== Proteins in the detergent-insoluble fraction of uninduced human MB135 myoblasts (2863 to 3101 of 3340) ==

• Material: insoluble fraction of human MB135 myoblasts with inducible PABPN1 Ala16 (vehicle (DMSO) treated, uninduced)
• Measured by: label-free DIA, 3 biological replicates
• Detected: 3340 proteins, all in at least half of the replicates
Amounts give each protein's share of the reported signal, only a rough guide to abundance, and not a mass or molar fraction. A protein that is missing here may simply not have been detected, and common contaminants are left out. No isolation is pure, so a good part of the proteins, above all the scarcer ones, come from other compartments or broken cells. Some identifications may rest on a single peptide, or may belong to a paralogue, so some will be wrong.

2863. MRPS17	2.7 ppm, usual location: mitochondrion
2864. CAAP1	2.7 ppm
2865. TUBA3C/TUBA3D/TUBA3E	2.7 ppm, usual location: cytoplasm and cytoskeleton
2866. HEYL	2.7 ppm, found in 2 of 3, usual location: nucleus
2867. TADA2B	2.7 ppm, found in 2 of 3, usual location: nucleus
2868. MAGED2	2.7 ppm, found in 2 of 3
2869. THYN1	2.7 ppm, found in 2 of 3, usual location: nucleus
2870. SNX1	2.7 ppm, found in 2 of 3, usual location: endosome membrane and Golgi
2871. STK39	2.7 ppm, usual location: cytoplasm and nucleus
2872. RHOA	2.6 ppm, usual location: cell membrane and cytoplasm
2873. AHR	2.6 ppm, found in 2 of 3, usual location: cytoplasm and nucleus
2874. PRR3	2.6 ppm, found in 2 of 3
2875. GATAD1	2.6 ppm, usual location: nucleus
2876. SETDB1	2.6 ppm, usual location: nucleus and cytoplasm
2877. SGO2	2.6 ppm, usual location: nucleus and chromosome
2878. RNF40/RNF20	2.6 ppm, usual location: nucleus
2879. HEBP1	2.6 ppm, usual location: cytoplasm
2880. STING1	2.6 ppm, found in 2 of 3, usual location: endoplasmic reticulum and cytoplasm
2881. NAA15	2.6 ppm, found in 2 of 3, usual location: cytoplasm and nucleus
2882. COX6C	2.6 ppm, found in 2 of 3, usual location: mitochondrion
2883. DUSP3	2.6 ppm, found in 2 of 3, usual location: nucleus and cytoplasm
2884. SNX17	2.6 ppm, usual location: cytoplasm and early endosome
2885. CUL1	2.6 ppm
2886. ZNF592	2.6 ppm, usual location: nucleus
2887. ELL	2.6 ppm, usual location: nucleus and cajal body
2888. MED27	2.6 ppm, found in 2 of 3, usual location: nucleus
2889. IGF2R	2.6 ppm, found in 2 of 3, usual location: Golgi and endosome membrane
2890. NUTF2	2.5 ppm, found in 2 of 3, usual location: cytoplasm and cytosol
2891. INTS9	2.5 ppm, found in 2 of 3, usual location: nucleus and cytoplasm
2892. COL6A1	2.5 ppm, found in 2 of 3, usual location: secreted and extracellular space
2893. TAF4	2.5 ppm, found in 2 of 3, usual location: nucleus
2894. TMEM30A	2.5 ppm, found in 2 of 3, usual location: membrane and cell membrane
2895. VAMP3	2.5 ppm, found in 2 of 3, usual location: early endosome membrane and recycling endosome membrane
2896. IRGQ	2.5 ppm, found in 2 of 3, usual location: lysosome and cytoplasmic vesicle
2897. UBP1	2.5 ppm, usual location: nucleus
2898. CNPY2	2.5 ppm, found in 2 of 3, usual location: endoplasmic reticulum
2899. UBA2	2.5 ppm, found in 2 of 3, usual location: cytoplasm and nucleus
2900. CAST	2.5 ppm, found in 2 of 3
2901. TTF2	2.5 ppm, usual location: cytoplasm and nucleus
2902. STIM1	2.5 ppm, found in 2 of 3, usual location: cell membrane and endoplasmic reticulum
2903. DYSF/MYOF	2.5 ppm, found in 2 of 3, usual location: cell membrane and sarcolemma
2904. USF1/USF2	2.5 ppm, usual location: nucleus
2905. ITPR1	2.5 ppm, usual location: endoplasmic reticulum and cytoplasmic vesicle
2906. MARK3	2.5 ppm, usual location: cell membrane and cell projection
2907. AKT3	2.5 ppm, found in 2 of 3, usual location: nucleus and cytoplasm
2908. PTPN12	2.5 ppm, found in 2 of 3, usual location: cytoplasm and cell junction
2909. LENG8	2.5 ppm, found in 2 of 3
2910. KIF20B	2.5 ppm, found in 2 of 3, usual location: nucleus and cytoplasm
2911. ARHGEF10	2.5 ppm
2912. FKBP4	2.5 ppm, found in 2 of 3, usual location: cytoplasm and cytosol
2913. AIDA	2.5 ppm
2914. BRD8	2.5 ppm, usual location: nucleus
2915. GFPT2	2.5 ppm
2916. GFM1	2.4 ppm, found in 2 of 3, usual location: mitochondrion
2917. BTF3L4	2.4 ppm, found in 2 of 3
2918. MED23	2.4 ppm, found in 2 of 3, usual location: nucleus
2919. CRAT	2.4 ppm, found in 2 of 3, usual location: endoplasmic reticulum and peroxisome
2920. NAPRT	2.4 ppm, found in 2 of 3, usual location: cytoplasm and cytosol
2921. MYBPH	2.4 ppm, found in 2 of 3
2922. NDUFB7	2.4 ppm, found in 2 of 3, usual location: mitochondrion
2923. XPNPEP1	2.4 ppm, found in 2 of 3, usual location: cytoplasm and cytosol
2924. SIPA1L1	2.4 ppm, usual location: cytoplasm and cytoskeleton
2925. LEMD3	2.4 ppm, usual location: nucleus
2926. GOLGA7	2.4 ppm, usual location: Golgi
2927. TADA3	2.4 ppm, usual location: nucleus
2928. SNX18	2.4 ppm, found in 2 of 3, usual location: endomembrane system and endosome membrane
2929. SYDE1	2.4 ppm
2930. SETMAR	2.4 ppm, usual location: nucleus and chromosome
2931. ZFC3H1	2.4 ppm, found in 2 of 3, usual location: nucleus
2932. JPH2	2.4 ppm, found in 2 of 3, usual location: cell membrane and sarcoplasmic reticulum membrane
2933. RALA	2.4 ppm, usual location: cell membrane and cleavage furrow
2934. DTX3L	2.4 ppm, found in 2 of 3, usual location: cytoplasm and nucleus
2935. CPSF4	2.4 ppm, usual location: nucleus
2936. PLXNB2	2.3 ppm, usual location: cell membrane
2937. BRI3BP	2.3 ppm, found in 2 of 3, usual location: mitochondrion
2938. TBC1D23	2.3 ppm, usual location: Golgi and cytoplasmic vesicle
2939. RNF169	2.3 ppm, usual location: chromosome and nucleus
2940. CSK	2.3 ppm, usual location: cytoplasm and cell membrane
2941. ITCH	2.3 ppm, found in 2 of 3, usual location: cell membrane and cytoplasm
2942. EXOC3	2.3 ppm, usual location: cytoplasm and perinuclear region
2943. PLAT	2.3 ppm, usual location: secreted and extracellular space
2944. GPATCH1	2.3 ppm
2945. ACBD3	2.3 ppm, usual location: Golgi and mitochondrion
2946. NAA10	2.3 ppm, found in 2 of 3, usual location: cytoplasm and nucleus
2947. L3MBTL2	2.3 ppm, found in 2 of 3, usual location: nucleus
2948. DIS3	2.3 ppm, found in 2 of 3, usual location: cytoplasm and nucleus
2949. SLC2A3	2.3 ppm, usual location: cell membrane and perikaryon
2950. WARS1	2.3 ppm, usual location: cytoplasm
2951. XPO5	2.3 ppm, found in 2 of 3, usual location: nucleus and cytoplasm
2952. MUSK	2.3 ppm, found in 2 of 3, usual location: postsynaptic cell membrane
2953. WASHC5	2.3 ppm, found in 2 of 3, usual location: cytoplasm and cytosol
2954. CLASP1	2.3 ppm, usual location: cytoplasm and cytoskeleton
2955. SGPL1	2.3 ppm, usual location: endoplasmic reticulum
2956. KIDINS220	2.3 ppm, found in 2 of 3, usual location: membrane and late endosome
2957. JPT1	2.3 ppm, found in 2 of 3, usual location: nucleus and cytoplasm
2958. GPATCH8	2.3 ppm, found in 2 of 3
2959. ORC5	2.3 ppm, found in 2 of 3, usual location: nucleus and chromosome
2960. PDP1	2.3 ppm, found in 2 of 3, usual location: mitochondrion
2961. PEA15	2.3 ppm, usual location: cytoplasm
2962. MRPL41	2.3 ppm, found in 2 of 3, usual location: mitochondrion
2963. KIF1B	2.3 ppm, usual location: cytoplasm and cytoskeleton
2964. TM9SF3	2.3 ppm, found in 2 of 3, usual location: membrane
2965. PWWP2A	2.3 ppm, found in 2 of 3, usual location: nucleus
2966. DHFR	2.2 ppm, usual location: mitochondrion and cytoplasm
2967. KDM1B	2.2 ppm, found in 2 of 3, usual location: nucleus and chromosome
2968. MRPS18B	2.2 ppm, usual location: mitochondrion
2969. EOGT	2.2 ppm, usual location: endoplasmic reticulum
2970. SSH1	2.2 ppm, found in 2 of 3, usual location: cytoplasm and cytoskeleton
2971. CNOT3	2.2 ppm, usual location: cytoplasm and nucleus
2972. SRPK1	2.2 ppm, found in 2 of 3, usual location: cytoplasm and nucleus
2973. FBXO11	2.2 ppm, found in 2 of 3, usual location: nucleus and chromosome
2974. DTD1	2.2 ppm, usual location: nucleus and cytoplasm
2975. HEXIM1	2.2 ppm, found in 2 of 3, usual location: nucleus and cytoplasm
2976. COL4A1	2.2 ppm, usual location: secreted and extracellular space
2977. CHMP1B	2.2 ppm, usual location: cytoplasm and cytosol
2978. ARHGAP22	2.2 ppm, found in 2 of 3, usual location: cytoplasm and nucleus
2979. TAF5L	2.2 ppm, found in 2 of 3, usual location: nucleus
2980. GAMT	2.2 ppm, found in 2 of 3
2981. POLR3D	2.2 ppm, usual location: nucleus
2982. ATP4A	2.2 ppm, found in 2 of 3, usual location: apical cell membrane
2983. ITGB5	2.2 ppm, found in 2 of 3, usual location: cell membrane
2984. CD14	2.2 ppm, found in 2 of 3, usual location: cell membrane and secreted
2985. PTCD3	2.2 ppm, usual location: mitochondrion
2986. MON2	2.2 ppm, found in 2 of 3, usual location: early endosome membrane
2987. ADGRB1	2.2 ppm, found in 2 of 3, usual location: cell membrane and cell projection
2988. NT5DC2	2.2 ppm, found in 2 of 3, usual location: cytoplasm
2989. DNAJC13	2.2 ppm, found in 2 of 3, usual location: early endosome and early endosome membrane
2990. PPP2R5C	2.2 ppm, found in 2 of 3, usual location: nucleus and chromosome
2991. AFG2B	2.2 ppm, found in 2 of 3, usual location: cytoplasm and cytoskeleton
2992. DDX49	2.1 ppm, found in 2 of 3, usual location: nucleus and nucleolus
2993. CEP78	2.1 ppm, usual location: cytoplasm and cytoskeleton
2994. LZTS1	2.1 ppm, usual location: cytoplasm and cell membrane
2995. PPIF/PPIE	2.1 ppm, found in 2 of 3, usual location: mitochondrion
2996. YIPF5	2.1 ppm, usual location: endoplasmic reticulum and Golgi
2997. DPP3	2.1 ppm, usual location: cytoplasm and cytosol
2998. COPS6	2.1 ppm, usual location: nucleus and cytoplasm
2999. ALG2	2.1 ppm, usual location: endoplasmic reticulum
3000. HSPA12A	2.1 ppm, usual location: cytoplasm and nucleus
3001. BTAF1	2.1 ppm, usual location: nucleus
3002. HMGN5	2.1 ppm, found in 2 of 3, usual location: nucleus
3003. PBDC1	2.1 ppm, found in 2 of 3
3004. IGFBP7	2.1 ppm, found in 2 of 3, usual location: secreted
3005. ANKRD11	2.1 ppm, found in 2 of 3, usual location: nucleus
3006. PTPRG	2.1 ppm, found in 2 of 3, usual location: membrane
3007. DHRS7B	2.1 ppm, usual location: endoplasmic reticulum
3008. SLC1A5	2.1 ppm, found in 2 of 3, usual location: cell membrane and melanosome
3009. TMEM209	2.1 ppm, found in 2 of 3, usual location: membrane and nucleus
3010. CEP95	2.1 ppm, usual location: cytoplasm and cytoskeleton
3011. MAP7D1	2.1 ppm, found in 2 of 3, usual location: cytoplasm and cytoskeleton
3012. LAMTOR2	2.1 ppm, found in 2 of 3, usual location: late endosome membrane and lysosome
3013. APOO	2.1 ppm, found in 2 of 3, usual location: mitochondrion and secreted
3014. HAUS5	2.1 ppm, found in 2 of 3, usual location: cytoplasm and cytoskeleton
3015. ANAPC5	2.1 ppm, found in 2 of 3, usual location: nucleus and cytoplasm
3016. MRPL49	2.1 ppm, usual location: mitochondrion
3017. ADD1	2.1 ppm, found in 2 of 3, usual location: cytoplasm and cytoskeleton
3018. CTDNEP1	2 ppm, found in 2 of 3, usual location: endoplasmic reticulum and nucleus
3019. TXLNA	2 ppm, found in 2 of 3
3020. WASHC4	2 ppm, usual location: early endosome
3021. CORO7	2 ppm, found in 2 of 3, usual location: Golgi and cytoplasmic vesicle
3022. SPG11	2 ppm, usual location: cytoplasm and cytosol
3023. PPP2R5E	2 ppm, found in 2 of 3, usual location: cytoplasm
3024. DNAJC19	2 ppm, found in 2 of 3, usual location: mitochondrion
3025. IPO9	2 ppm, usual location: cytoplasm and nucleus
3026. NAA50	2 ppm, found in 2 of 3, usual location: cytoplasm and nucleus
3027. RBM6	2 ppm, found in 2 of 3, usual location: nucleus
3028. SEC16A	2 ppm, usual location: endoplasmic reticulum and Golgi
3029. ZNF106	2 ppm, found in 2 of 3, usual location: nucleus and nucleolus
3030. PRKACA	2 ppm, found in 2 of 3, usual location: cytoplasm and cell membrane
3031. SCRN1	2 ppm, usual location: cytoplasm
3032. SLC25A13	2 ppm, found in 2 of 3, usual location: mitochondrion
3033. QDPR	2 ppm, found in 2 of 3
3034. RNF2	2 ppm, found in 2 of 3, usual location: nucleus and cytoplasm
3035. AFAP1	2 ppm, found in 2 of 3, usual location: cytoplasm and cytoskeleton
3036. P3H3	2 ppm, found in 2 of 3, usual location: endoplasmic reticulum
3037. PON2	2 ppm, usual location: membrane
3038. SPEN	2 ppm, usual location: nucleus
3039. EMC3	2 ppm, found in 2 of 3, usual location: endoplasmic reticulum
3040. BRMS1L	2 ppm, found in 2 of 3, usual location: nucleus
3041. IDE	1.9 ppm, found in 2 of 3, usual location: cytoplasm and cytosol
3042. PCBP4	1.9 ppm, found in 2 of 3, usual location: cytoplasm
3043. TBK1	1.9 ppm, found in 2 of 3, usual location: cytoplasm
3044. TENT2	1.9 ppm, usual location: cytoplasm and nucleus
3045. APPL1	1.9 ppm, found in 2 of 3, usual location: early endosome membrane and nucleus
3046. CLPP	1.9 ppm, found in 2 of 3, usual location: mitochondrion
3047. LRWD1	1.9 ppm, found in 2 of 3, usual location: nucleus and chromosome
3048. IFT27	1.9 ppm, found in 2 of 3, usual location: cell projection and cilium
3049. MRPL3	1.9 ppm, found in 2 of 3, usual location: mitochondrion
3050. MRPL17	1.9 ppm, usual location: mitochondrion
3051. KLF12	1.9 ppm, found in 2 of 3, usual location: nucleus
3052. PRKCA	1.9 ppm, usual location: cytoplasm and cell membrane
3053. SHCBP1	1.9 ppm, usual location: midbody and cytoplasm
3054. PPP1R7	1.9 ppm, found in 2 of 3, usual location: nucleus
3055. BAG6	1.9 ppm, found in 2 of 3, usual location: cytoplasm and cytosol
3056. CEP89	1.9 ppm, found in 2 of 3, usual location: cytoplasm and cytosol
3057. AKAP9	1.9 ppm, found in 2 of 3, usual location: Golgi and cytoplasm
3058. NACC2	1.9 ppm, usual location: nucleus
3059. MED20	1.9 ppm, usual location: nucleus
3060. PSMB9	1.9 ppm, found in 2 of 3, usual location: cytoplasm and nucleus
3061. ERGIC1	1.9 ppm, found in 2 of 3, usual location: endoplasmic reticulum and Golgi
3062. YTHDF1	1.9 ppm, usual location: cytoplasm and p-body
3063. GSDMA	1.9 ppm, usual location: cytoplasm and perinuclear region
3064. C11orf54	1.9 ppm, found in 2 of 3, usual location: nucleus and cytoplasm
3065. MED17	1.8 ppm, found in 2 of 3, usual location: nucleus
3066. OTUD4	1.8 ppm, found in 2 of 3, usual location: cytoplasm and nucleus
3067. DNAJC16	1.8 ppm, found in 2 of 3, usual location: endoplasmic reticulum
3068. PUM2	1.8 ppm, found in 2 of 3, usual location: cytoplasm and cytoplasmic granule
3069. PYM1	1.8 ppm, found in 2 of 3, usual location: cytoplasm and nucleus
3070. SENP1	1.8 ppm, found in 2 of 3, usual location: nucleus and cytoplasm
3071. MIER1	1.8 ppm, usual location: nucleus and cytoplasm
3072. DERA	1.8 ppm, found in 2 of 3, usual location: cytoplasm and cytoplasmic granule
3073. AARS2	1.8 ppm, found in 2 of 3, usual location: mitochondrion
3074. CEP97	1.8 ppm, usual location: cytoplasm and cytoskeleton
3075. PRKAA1	1.8 ppm, found in 2 of 3, usual location: cytoplasm and nucleus
3076. TFCP2/UBP1	1.8 ppm, found in 2 of 3, usual location: nucleus
3077. PBX3	1.8 ppm, found in 2 of 3, usual location: nucleus
3078. TADA1	1.8 ppm, found in 2 of 3, usual location: nucleus
3079. MOB4	1.8 ppm, found in 2 of 3, usual location: cytoplasm and perinuclear region
3080. SEC62	1.8 ppm, usual location: endoplasmic reticulum
3081. SUMF2	1.8 ppm, found in 2 of 3, usual location: endoplasmic reticulum
3082. MMP2	1.8 ppm, found in 2 of 3, usual location: secreted and extracellular space
3083. GAS6	1.8 ppm, usual location: secreted
3084. L3MBTL3	1.8 ppm, found in 2 of 3, usual location: nucleus
3085. CSNK2A2	1.8 ppm, found in 2 of 3, usual location: nucleus and cytoplasm
3086. TM9SF2	1.8 ppm, found in 2 of 3, usual location: endosome membrane and Golgi
3087. UBE2E3/UBE2E2	1.8 ppm, found in 2 of 3, usual location: nucleus and cytoplasm
3088. NIPSNAP1	1.8 ppm, found in 2 of 3, usual location: mitochondrion
3089. HERPUD1	1.8 ppm, found in 2 of 3, usual location: endoplasmic reticulum
3090. HAUS6	1.8 ppm, found in 2 of 3, usual location: cytoplasm and cytoskeleton
3091. METTL3	1.8 ppm, found in 2 of 3, usual location: nucleus and cytoplasm
3092. LDB3	1.7 ppm, found in 2 of 3, usual location: cytoplasm and perinuclear region
3093. LYN	1.7 ppm, found in 2 of 3, usual location: cell membrane and nucleus
3094. TSSC4	1.7 ppm, found in 2 of 3, usual location: nucleus and cytoplasm
3095. PAXIP1	1.7 ppm, found in 2 of 3, usual location: nucleus and chromosome
3096. ARMC10	1.7 ppm, found in 2 of 3, usual location: endoplasmic reticulum and mitochondrion
3097. MAP1S	1.7 ppm, found in 2 of 3, usual location: nucleus and cytoplasm
3098. MAPK3	1.7 ppm, found in 2 of 3, usual location: cytoplasm and nucleus
3099. SORBS2	1.7 ppm, found in 2 of 3, usual location: cytoplasm and perinuclear region
3100. PDPK1	1.7 ppm, found in 2 of 3, usual location: cytoplasm and nucleus
3101. GIT2	1.7 ppm